Glycine max GLYMA_03G222100 – Uncharacterized protein

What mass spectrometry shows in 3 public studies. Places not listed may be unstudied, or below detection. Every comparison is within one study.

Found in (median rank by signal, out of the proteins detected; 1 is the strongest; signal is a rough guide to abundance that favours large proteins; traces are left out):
- leaf (Glycine max with Tetranychus urticae) [#580 of 840 (1 study)]
- root [#2300 of 5500 (1 study)]
- leaf [#3500 of 7200 (1 study)]

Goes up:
- Tetranychus urticae infestation (21 days) vs not infested [leaves of soybean plants (Glycine max)]: 2.3x (n=3)